Title: ldh (L-lactate dehydrogenase) in Clostridioides difficile

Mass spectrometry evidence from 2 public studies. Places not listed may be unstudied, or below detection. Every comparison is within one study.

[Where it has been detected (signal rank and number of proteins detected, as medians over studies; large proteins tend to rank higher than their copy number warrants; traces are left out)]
• spores  no. 750 of 1100 (1 study)
• cultured cells  no. 1300 of 1900 (1 study)

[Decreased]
• co-culture with Agathobacter rectalis vs mono-culture, in Clostridioides difficile 630 grown anaerobically in mGAM medium: 2.3x (n=4)